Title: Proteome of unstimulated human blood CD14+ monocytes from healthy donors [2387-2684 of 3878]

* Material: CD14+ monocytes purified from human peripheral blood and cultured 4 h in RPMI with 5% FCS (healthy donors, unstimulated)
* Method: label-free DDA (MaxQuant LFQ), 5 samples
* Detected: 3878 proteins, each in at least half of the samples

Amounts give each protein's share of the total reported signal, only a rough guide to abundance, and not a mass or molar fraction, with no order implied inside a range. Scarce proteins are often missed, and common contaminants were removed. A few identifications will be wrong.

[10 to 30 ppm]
* A0A0G2JM55
* Ankyrin repeat domain-containing protein 13A (ANKRD13A) [Q8IZ07]
* ADP-ribosylation factor-like protein 6-interacting protein 6 (ARL6IP6) [Q8N6S5]
* Bromodomain-containing protein 3 (BRD3) [Q15059]
* Carbonyl reductase [NADPH] 3 (CBR3) [O75828]
* Chitinase domain-containing protein 1 (CHID1) [Q9BWS9]
* CDGSH iron-sulfur domain-containing protein 1 (CISD1) [Q9NZ45]
* CWF19-like protein 1 (CWF19L1) [Q69YN2]
* ATP-dependent RNA helicase DDX19A (DDX19A) [Q9NUU7]
* Pre-mRNA-splicing factor ATP-dependent RNA helicase PRP16 (DHX38) [Q92620]
* Translation initiation factor eIF2B subunit gamma (EIF2B3) [Q9NR50]
* Guanine nucleotide-binding protein G(s) subunit alpha isoforms short (GNAS) [P63092]
* Inositol 1,4,5-triphosphate receptor associated 2 (IRAG2) [Q12912]
* Lactotransferrin (LTF) [P02788]
* MAP kinase-activating death domain protein (MADD) [Q8WXG6]
* NAD(P)H-hydrate epimerase (NAXE) [Q8NCW5]
* U8 snoRNA-decapping enzyme (NUDT16) [Q96DE0]
* Lysine-specific demethylase PHF2 (PHF2) [O75151]
* Lysosomal Pro-X carboxypeptidase (PRCP) [P42785]
* Ras-related protein Rab-9A (RAB9A) [P51151]
* Regulator of G-protein signaling 10 (RGS10) [O43665]
* Small EDRK-rich factor 2 (SERF2) [P84101]
* Mitochondrial carnitine/acylcarnitine carrier protein (SLC25A20) [O43772]
* SWI/SNF-related matrix-associated actin-dependent regulator of chromatin subfamily A member 4 (SMARCA4) [P51532]
* Sulfotransferase 1B1 (SULT1B1) [O43704]
* Ubiquitin recognition factor in ER-associated degradation protein 1 (UFD1) [Q92890]
* Ubiquitin carboxyl-terminal hydrolase 39 (USP39) [Q53GS9]
* YTH domain-containing family protein 3 (YTHDF3) [Q7Z739]
* Zinc finger CCCH domain-containing protein 14 (ZC3H14) [Q6PJT7]

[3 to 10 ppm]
* Angio-associated migratory cell protein (AAMP) [Q13685]
* ATP-binding cassette sub-family E member 1 (Abce1) [P61222]
* ATP-binding cassette sub-family F member 3 (ABCF3) [Q9NUQ8]
* Palmitoyl-protein thioesterase ABHD10, mitochondrial (ABHD10) [Q9NUJ1]
* Short/branched chain specific acyl-CoA dehydrogenase, mitochondrial (ACADSB) [P45954]
* Acyl-coenzyme A thioesterase 1 (ACOT1/ACOT2) [Q86TX2]
* Acetyl-coenzyme A synthetase 2-like, mitochondrial (ACSS1) [Q9NUB1]
* Actin-related protein 10 (ACTR10) [Q9NZ32]
* Disintegrin and metalloproteinase domain-containing protein 10 (ADAM10) [O14672]
* Protein argonaute-1 (AGO1/AGO3/AGO4) [Q9UL18]
* Adenosylhomocysteinase 3 (AHCYL2) [Q96HN2]
* Aldehyde dehydrogenase family 3 member A2 (ALDH3A2) [P51648]
* AP-2 complex subunit mu (AP2M1) [Q96CW1]
* Apolipoprotein L2 (APOL2) [Q9BQE5]
* MICOS complex subunit MIC26 (APOO) [Q9BUR5]
* ADP-ribosylation factor 1 (ARF1/ARF3) [P84077]
* ADP-ribosylation factor 4 (ARF4) [P18085]
* ADP-ribosylation factor 6 (ARF6) [P62330]
* Rho GTPase-activating protein 15 (ARHGAP15) [Q53QZ3]
* Rho GTPase-activating protein 18 (ARHGAP18) [Q8N392]
* Rho guanine nucleotide exchange factor 11 (ARHGEF11) [O15085]
* cAMP-regulated phosphoprotein 19 (ARPP19) [P56211]
* Set1/Ash2 histone methyltransferase complex subunit ASH2 (ASH2L) [Q9UBL3]
* Argininosuccinate lyase (ASL) [P04424]
* Cysteine protease ATG4B (ATG4B) [Q9Y4P1]
* V-type proton ATPase subunit F (ATP6V1F) [Q16864]
* Lipid droplet-regulating VLDL assembly factor AUP1 (AUP1) [Q9Y679]
* BRISC and BRCA1-A complex member 2 (BABAM2) [Q9NXR7]
* BAG family molecular chaperone regulator 1 (BAG1) [Q99933]
* BRCA2 and CDKN1A-interacting protein (BCCIP) [Q9P287]
* B-cell lymphoma/leukemia 10 (BCL10) [O95999]
* Biogenesis of lysosome-related organelles complex 1 subunit 5 (BLOC1S5) [Q8TDH9]
* 3'(2'),5'-bisphosphate nucleotidase 1 (BPNT1) [O95861]
* Ribosome biogenesis protein BRX1 homolog (BRIX1) [Q8TDN6]
* Transmembrane protein C16orf54 (C16orf54) [Q6UWD8]
* C5a anaphylatoxin chemotactic receptor 1 (C5AR1) [P21730]
* Caldesmon (CALD1) [Q05682]
* Calumenin (CALU) [O43852]
* Calcium/calmodulin-dependent protein kinase type 1 (CAMK1/CAMK1D) [Q14012]
* Caspase-7 (CASP7) [P55210]
* Coiled-coil and C2 domain-containing protein 1A (CC2D1A) [Q6P1N0]
* Coiled-coil domain-containing protein 91 (CCDC91) [Q7Z6B0]
* CMRF35-like molecule 2 (CD300E) [Q496F6]
* CMRF35-like molecule 1 (CD300LF) [Q8TDQ1]
* Leukocyte surface antigen CD47 (CD47) [Q5REL0]
* Cyclin-dependent kinase 5 (CDK5) [Q00535]
* Phosphatidate cytidylyltransferase 2 (CDS2) [O95674]
* Craniofacial development protein 1 (CFDP1) [Q9UEE9]
* Charged multivesicular body protein 2b (CHMP2B) [Q9UQN3]
* Charged multivesicular body protein 7 (CHMP7) [Q8WUX9]
* Calmin (CLMN) [Q96JQ2]
* UMP-CMP kinase 2, mitochondrial (CMPK2) [Q5EBM0]
* 2-methoxy-6-polyprenyl-1,4-benzoquinol methylase, mitochondrial (COQ5) [Q5HYK3]
* Cleavage and polyadenylation specificity factor subunit 2 (CPSF2) [Q9P2I0]
* Cleavage stimulation factor subunit 3 (CSTF3) [Q12996]
* RNA polymerase II subunit A C-terminal domain phosphatase (CTDP1) [Q9Y5B0]
* CTP synthase 1 (CTPS1) [P17812]
* Plasma membrane ascorbate-dependent reductase CYBRD1 (CYBRD1) [Q53TN4]
* Lipoamide acyltransferase component of branched-chain alpha-keto acid dehydrogenase complex, mitochondrial (DBT) [P11182]
* ATP-dependent RNA helicase DDX24 (DDX24) [Q9GZR7]
* ATP-dependent RNA helicase DDX3Y (DDX3Y) [O15523]
* Pre-mRNA-splicing factor ATP-dependent RNA helicase DHX16 (DHX16) [O60231]
* Disks large-associated protein 4 (DLGAP4) [Q9Y2H0]
* Dynein axonemal heavy chain 8 (DNAH8) [Q96JB1]
* DnaJ homolog subfamily B member 6 (DNAJB6) [O75190]
* Deoxyribonuclease-2-alpha (DNASE2) [O00115]
* Destrin (DSTN) [P60981]
* Dual specificity protein phosphatase 23 (DUSP23) [Q9BVJ7]
* Dynein light chain 2, cytoplasmic (DYNLL2) [Q96FJ2]
* Probable rRNA-processing protein EBP2 (EBNA1BP2) [Q99848]
* Interferon-induced, double-stranded RNA-activated protein kinase (EIF2AK2) [P19525]
* Translation initiation factor eIF2B subunit alpha (EIF2B1) [Q14232]
* Eukaryotic initiation factor 4A-II (EIF4A2) [Q14240]
* ER membrane protein complex subunit 10 (EMC10) [Q5UCC4]
* ER membrane protein complex subunit 8 (EMC8) [O43402]
* Ectonucleoside triphosphate diphosphohydrolase 1 (ENTPD1) [P49961]
* Histone acetyltransferase p300 (EP300) [Q09472]
* E1A-binding protein p400 (EP400) [Q96L91]
* Exocyst complex component 6 (EXOC6) [Q8TAG9]
* Fructose-1,6-bisphosphatase isozyme 2 (FBP2) [O00757]
* Ketosamine-3-kinase (FN3KRP) [Q9HA64]
* Protein farnesyltransferase/geranylgeranyltransferase type-1 subunit alpha (FNTA) [P49354]
* fMet-Leu-Phe receptor (FPR1) [P21462]
* FYVE and coiled-coil domain-containing protein 1 (FYCO1) [Q9BQS8]
* Tyrosine-protein kinase Fyn (FYN) [P06241]
* Glutamine amidotransferase-like class 1 domain-containing protein 1 (GATD1) [Q8NB37]
* Golgi-specific brefeldin A-resistance guanine nucleotide exchange factor 1 (GBF1) [Q92538]
* GRIP and coiled-coil domain-containing protein 2 (GCC2) [Q8IWJ2]
* ADP-ribosylation factor-binding protein GGA1 (GGA1) [Q9UJY5]
* Glutaminase kidney isoform, mitochondrial (GLS) [O94925]
* Glutamine synthetase (GLUL) [P15104]
* Golgin subfamily A member 4 (GOLGA4) [Q13439]
* Golgi SNAP receptor complex member 1 (GOSR1) [O95249]
* G-rich sequence factor 1 (GRSF1) [Q12849]
* General transcription factor IIE subunit 1 (GTF2E1) [P29083]
* Histone acetyltransferase type B catalytic subunit (HAT1) [O14929]
* Histone deacetylase 1 (HDAC1) [Q13547]
* Haloacid dehalogenase-like hydrolase domain-containing protein 2 (HDHD2) [Q9H0R4]
* Adenosine 5'-monophosphoramidase HINT3 (HINT3) [Q9NQE9]
* HLA class II histocompatibility antigen, DP beta 1 chain (HLA-DPB1) [P04440]
* Hydroxymethylglutaryl-CoA lyase, mitochondrial (HMGCL) [P35914]
* Heparanase (HPSE) [Q9Y251]
* Intercellular adhesion molecule 1 (ICAM1) [P05362]
* Insulin-like growth factor 2 mRNA-binding protein 3 (IGF2BP3/IGF2BP1) [O00425]
* Integrin-linked kinase-associated serine/threonine phosphatase 2C (ILKAP) [Q9H0C8]
* Inositol polyphosphate-4-phosphatase type I A (INPP4A) [Q96PE3]
* Interferon regulatory factor 3 (IRF3) [Q14653]
* Pre-mRNA-splicing factor ISY1 homolog (ISY1) [Q9ULR0]
* Inositol-tetrakisphosphate 1-kinase (ITPK1) [Q13572]
* Importin subunit alpha-5 (KPNA1) [P52294]
* Kynurenine--oxoglutarate transaminase 3 (KYAT3) [Q6YP21]
* Ragulator complex protein LAMTOR2 (LAMTOR2) [Q9Y2Q5]
* La-related protein 4B (LARP4B) [Q92615]
* La-related protein 7 (LARP7) [Q4G0J3]
* Ribosomal biogenesis protein LAS1L (LAS1L) [Q9Y4W2]
* Leucyl-cystinyl aminopeptidase (LNPEP) [Q9UIQ6]
* Endoplasmic reticulum junction formation protein lunapark (LNPK) [Q9C0E8]
* Lysophosphatidylcholine acyltransferase 1 (LPCAT1) [Q8NF37]
* Lysosomal-trafficking regulator (LYST) [Q99698]
* Mitotic spindle assembly checkpoint protein MAD1 (MAD1L1) [Q9Y6D9]
* MARCKS-related protein (MARCKSL1) [P49006]
* MICOS complex subunit MIC13 (MICOS13) [Q5XKP0]
* Mitotic deacetylase-associated SANT domain protein (MIDEAS) [Q6PJG2]
* MIF4G domain-containing protein (MIF4GD) [A9UHW6]
* Ubiquitin carboxyl-terminal hydrolase MINDY-1 (MINDY1) [Q8N5J2]
* Alternative protein MKKS (MKKS) [Q9HB66]
* Macrophage-expressed gene 1 protein (MPEG1) [Q2M385]
* DNA-3-methyladenine glycosylase (MPG) [P29372]
* Large ribosomal subunit protein uL24m (MRPL24) [Q96A35]
* Large ribosomal subunit protein mL45 (MRPL45) [Q9BRJ2]
* Large ribosomal subunit protein mL46 (MRPL46) [Q9H2W6]
* Large ribosomal subunit protein mL49 (MRPL49) [Q13405]
* Large ribosomal subunit protein mL55 (MRPL55) [Q7Z7F7]
* Small ribosomal subunit protein mS31 (MRPS31) [Q92665]
* Small ribosomal subunit protein mS34 (MRPS34) [P82930]
* Small ribosomal subunit protein uS5m (MRPS5) [P82675]
* E3 ubiquitin-protein ligase MYCBP2 (MYCBP2) [O75592]
* Unconventional myosin-Ie (MYO1E) [Q12965]
* NEDD4-binding protein 1 (N4BP1) [O75113]
* N-alpha-acetyltransferase 50 (NAA50) [Q9GZZ1]
* Nibrin (NBN) [O60934]
* Nuclear receptor coactivator 5 (NCOA5) [Q9HCD5]
* Nicastrin (NCSTN) [Q92542]
* NADH dehydrogenase [ubiquinone] 1 alpha subcomplex subunit 12 (NDUFA12) [Q9UI09]
* NADH dehydrogenase [ubiquinone] 1 beta subcomplex subunit 5, mitochondrial (NDUFB5) [O43674]
* NADH dehydrogenase [ubiquinone] 1 beta subcomplex subunit 7 (NDUFB7) [P17568]
* NADH dehydrogenase [ubiquinone] iron-sulfur protein 4, mitochondrial (NDUFS4) [O43181]
* NIF3-like protein 1 (NIF3L1) [Q9GZT8]
* N-myc-interactor (NMI) [Q13287]
* H/ACA ribonucleoprotein complex subunit 3 (NOP10) [Q9NPE3]
* Sterol-4-alpha-carboxylate 3-dehydrogenase, decarboxylating (NSDHL) [Q15738]
* Nuclear pore complex protein Nup155 (NUP155) [O75694]
* Nucleoporin p58/p45 (NUP58) [Q9BVL2]
* Esterase OVCA2 (OVCA2) [Q8WZ82]
* Prolyl 4-hydroxylase subunit alpha-1 (P4HA1) [P13674]
* Polyadenylate-binding protein-interacting protein 2 (PAIP2) [Q9BPZ3]
* Programmed cell death protein 6 (PDCD6) [O75340]
* [Pyruvate dehydrogenase [acetyl-transferring]]-phosphatase 1, mitochondrial (PDP1) [Q9P0J1]
* Platelet factor 4 (PF4/PF4V1) [P02776]
* ATP-dependent 6-phosphofructokinase, platelet type (PFKP) [Q01813]
* GPI-anchor transamidase component PIGS (PIGS) [Q96S52]
* Phosphatidylinositol 4,5-bisphosphate 3-kinase catalytic subunit delta isoform (PIK3CD) [O00329]
* Phosphoinositide 3-kinase regulatory subunit 4 (PIK3R4) [Q99570]
* Cytosolic phospholipase A2 (PLA2G4A) [P47712]
* Plasminogen receptor (KT) (PLGRKT) [Q9HBL7]
* Mitochondrial-processing peptidase subunit beta (PMPCB) [O75439]
* DNA-directed RNA polymerase II subunit RPB4 (POLR2D) [O15514]
* Periostin (POSTN) [Q15063]
* POU domain, class 2, transcription factor 1 (POU2F1/POU2F3) [P14859]
* Periphilin-1 (PPHLN1) [Q8NEY8]
* Peptidyl-prolyl cis-trans isomerase E (PPIE) [Q9UNP9]
* Peptidyl-prolyl cis-trans isomerase H (PPIH) [O43447]
* Peptidyl-prolyl cis-trans isomerase-like 4 (PPIL4) [Q8WUA2]
* Serine/threonine-protein phosphatase 1 regulatory subunit 10 (PPP1R10) [Q96QC0]
* Serine/threonine-protein phosphatase 2B catalytic subunit beta isoform (PPP3CB) [P16298]
* Serine/threonine-protein phosphatase 4 regulatory subunit 1 (PPP4R1) [Q8TF05]
* Phosphoribosyl pyrophosphate synthase-associated protein 1 (PRPSAP1) [Q14558]
* Proteasome subunit beta type-6 (PSMB6) [P28072]
* 26S proteasome non-ATPase regulatory subunit 8 (PSMD8) [P48556]
* PSME3-interacting protein (PSME3IP1) [Q9GZU8]
* Proteasome inhibitor PI31 subunit (PSMF1) [Q92530]
* Pumilio homolog 1 (PUM1) [Q14671]
* Ras-related protein Rab-35 (RAB35) [Q15286]
* Rab GTPase-binding effector protein 1 (RABEP1) [Q15276]
* Rab GTPase-binding effector protein 2 (RABEP2) [Q9H5N1]
* Rab GTPase-activating protein 1 (RABGAP1) [Q9Y3P9]
* Guanine nucleotide exchange factor MSS4 (RABIF) [P47224]
* Ran-binding protein 9 (RANBP9) [Q96S59]
* Retinoblastoma-binding protein 5 (RBBP5) [Q15291]
* E3 ubiquitin-protein ligase RBBP6 (RBBP6) [Q7Z6E9]
* RNA-binding protein 7 (RBM7) [Q9Y580]
* RNA-binding motif, single-stranded-interacting protein 1 (RBMS1) [P29558]
* REST corepressor 1 (RCOR1) [Q9UKL0]
* Receptor expression-enhancing protein 4 (REEP4) [Q9H6H4]
* Raftlin (RFTN1) [Q14699]
* MHC class II regulatory factor RFX1 (RFX1) [P22670]
* Chaperone Ric-8A (RIC8A) [Q9NPQ8]
* RILP-like protein 2 (RILPL2) [Q969X0]
* Ras and Rab interactor 3 (RIN3) [Q8TB24]
* E3 ubiquitin-protein ligase RNF31 (RNF31) [Q96EP0]
* Arginine/serine-rich coiled-coil protein 2 (RSRC2) [Q7L4I2]
* RNA 3'-terminal phosphate cyclase (RTCA) [O00442]
* Runt-related transcription factor 1 (RUNX1) [Q01196]
* RING1 and YY1-binding protein (RYBP) [Q8N488]
* Secretory carrier-associated membrane protein 1 (SCAMP1) [O15126]
* Secernin-2 (SCRN2) [Q96FV2]
* Translocation protein SEC63 homolog (SEC63) [Q9UGP8]
* Protein sel-1 homolog 1 (SEL1L) [Q9UBV2]
* N-sulphoglucosamine sulphohydrolase (SGSH) [P51688]
* Small glutamine-rich tetratricopeptide repeat-containing protein beta (SGTB) [Q96EQ0]
* Neutral amino acid transporter B(0) (SLC1A5) [Q15758]
* Electrogenic aspartate/glutamate antiporter SLC25A13, mitochondrial (SLC25A13) [Q9UJS0]
* Anion exchange protein 2 (SLC4A2) [P04920]
* Mothers against decapentaplegic homolog 2 (SMAD2/SMAD3) [Q15796]
* SWI/SNF complex subunit SMARCC1 (SMARCC1) [Q92922]
* SNARE-associated protein Snapin (SNAPIN) [O95295]
* Sp110 nuclear body protein (SP110) [Q9HB58]
* Spartin (SPART) [Q8N0X7]
* SRSF protein kinase 2 (SRPK2) [P78362]
* Signal transducing adapter molecule 1 (STAM) [Q92783]
* STE20/SPS1-related proline-alanine-rich protein kinase (STK39) [Q9UEW8]
* SURP and G-patch domain-containing protein 2 (SUGP2) [Q8IX01]
* Small ubiquitin-related modifier 4 (SUMO4) [Q6EEV6]
* Synergin gamma (SYNRG) [Q9UMZ2]
* Antigen peptide transporter 2 (TAP2) [Q03519]
* TBC1 domain family member 1 (TBC1D1) [Q86TI0]
* TBC1 domain family member 22A (TBC1D22A) [Q8WUA7]
* TBC1 domain family member 9B (TBC1D9B) [Q66K14]
* Transducin beta-like protein 2 (TBL2) [Q9Y4P3]
* V-type proton ATPase 116 kDa subunit a 3 (TCIRG1) [Q13488]
* Testis-expressed protein 264 (TEX264) [Q9Y6I9]
* Alpha-globin transcription factor CP2 (TFCP2) [Q12800]
* Transcription factor EB (TFEB) [P19484]
* Transforming growth factor-beta-induced protein ig-h3 (TGFBI) [Q15582]
* THO complex subunit 7 (THOC7) [Q6I9Y2]
* Transmembrane protein 209 (TMEM209) [Q96SK2]
* Thiol S-methyltransferase TMT1A (TMT1A) [Q9H8H3]
* Thioredoxin-related transmembrane protein 2 (TMX2) [Q9Y320]
* TOX high mobility group box family member 4 (TOX4) [O94842]
* TP53-binding protein 1 (TP53BP1) [Q12888]
* Tumor necrosis factor receptor type 1-associated DEATH domain protein (TRADD) [Q15628]
* Trafficking protein particle complex subunit 3 (TRAPPC3) [O43617]
* Trafficking protein particle complex subunit 8 (TRAPPC8) [Q9Y2L5]
* tRNA methyltransferase 10 homolog C (TRMT10C) [Q7L0Y3]
* Multifunctional methyltransferase subunit TRM112-like protein (TRMT112) [Q9UI30]
* U5 small nuclear ribonucleoprotein TSSC4 (TSSC4) [Q9Y5U2]
* Ubiquitin-ribosomal protein eL40 fusion protein (UBA52) [P62987]
* Ubiquitin-associated protein 1 (UBAP1) [Q9NZ09]
* (E3-independent) E2 ubiquitin-conjugating enzyme (UBE2O) [Q9C0C9]
* Ubiquitin-conjugating enzyme E2 R2 (UBE2R2) [Q712K3]
* Ubiquitin conjugation factor E4 B (UBE4B) [O95155]
* Ubiquitin-like protein 4A (UBL4A) [P11441]
* Ubiquilin-2 (UBQLN2) [Q9UHD9]
* UBX domain-containing protein 7 (UBXN7) [O94888]
* Ubiquitin-fold modifier-conjugating enzyme 1 (UFC1) [Q9Y3C8]
* Ubiquitin carboxyl-terminal hydrolase 47 (USP47) [Q96K76]
* Vesicle-associated membrane protein 2 (VAMP2) [P63027]
* Vesicle-associated membrane protein 5 (VAMP5) [O95183]
* Spermatogenesis-defective protein 39 homolog (VIPAS39) [Q9H9C1]
* Vacuolar protein sorting-associated protein 26A (VPS26A) [O75436]
* Vacuolar protein sorting-associated protein 33B (VPS33B) [Q9H267]
* Vacuolar protein-sorting-associated protein 36 (VPS36) [Q86VN1]
* Vacuolar protein sorting-associated protein 52 homolog (VPS52) [Q8N1B4]
* WD repeat domain phosphoinositide-interacting protein 2 (WIPI2) [Q9Y4P8]
* DNA repair protein XRCC1 (XRCC1) [P18887]
* Palmitoyltransferase ZDHHC5 (ZDHHC5) [Q9C0B5]
* E3 ubiquitin-protein ligase ZFP91 (ZFP91) [Q96JP5]
* Zinc finger protein 787 (ZNF787) [Q6DD87]
* Centromere/kinetochore protein zw10 homolog (ZW10) [O43264]